Human T cell proteins captured by an m6A-methylated versus unmethylated GGACU RNA probe

Bead-bound synthetic RNA probes containing a single consensus m6A motif (GGACU), either with N6-methyladenosine at the central adenosine or unmodified, were incubated with lysates of activated human T cells pooled from several donors. Proteins bound to each probe were compared by dimethyl isotope labelling with a label swap. This design identifies proteins whose RNA binding is promoted or blocked by m6A, such as the YTH-domain reader family.

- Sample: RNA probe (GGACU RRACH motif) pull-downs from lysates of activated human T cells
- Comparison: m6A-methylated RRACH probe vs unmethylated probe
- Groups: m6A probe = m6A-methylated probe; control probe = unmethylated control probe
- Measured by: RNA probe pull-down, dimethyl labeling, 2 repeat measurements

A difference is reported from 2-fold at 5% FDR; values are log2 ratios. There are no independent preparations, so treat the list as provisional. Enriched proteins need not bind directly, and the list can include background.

Of 801 proteins compared, 14 were enriched.

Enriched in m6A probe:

| Symbol | Protein | Log2 ratio | q |
| --- | --- | --- | --- |
| YTHDF1 | YTH domain-containing family protein 1 | +4.7 | 0.004 |
| YTHDF2 | YTH domain-containing family protein 2 | +4.0 | 0.001 |
| YTHDC1 | YTH domain-containing protein 1 | +3.2 | 0.006 |
| KHDRBS1 | KH domain-containing, RNA-binding, signal transduction-associated protein 1 | +3.1 | 0.003 |
| PPP1CA/PPP1CC | Serine/threonine-protein phosphatase PP1-alpha catalytic subunit | +2.7 | 0.004 |
| RIF1 | Telomere-associated protein RIF1 | +2.3 | 0.003 |
| ZFR | Zinc finger RNA-binding protein | +1.6 | 0.004 |
| YTHDC2 | 3'-5' RNA helicase YTHDC2 | +1.5 | 0.004 |
| RBBP6 | E3 ubiquitin-protein ligase RBBP6 | +1.4 | 0.004 |
| PRRC2C | Protein PRRC2C | +1.3 | 0.004 |
| MRPS23 | Small ribosomal subunit protein mS23 | +1.2 | 0.005 |
| MARK2 | Serine/threonine-protein kinase MARK2 | +1.2 | 0.006 |
| PRRC2A | Protein PRRC2A | +1.1 | 0.006 |
| MRPS2 | Small ribosomal subunit protein uS2m | +1.0 | 0.009 |

The strongest enrichment on the methylated probe is for the YTH-domain readers YTHDF1, YTHDF2 and YTHDC1, as expected for a single methylated consensus site, and YTHDC2 is also enriched. KHDRBS1 (Sam68) and the PRRC2A/PRRC2C proteins, which have been linked to m6A-containing RNA, are also enriched. The values measure preferential probe binding, not protein abundance.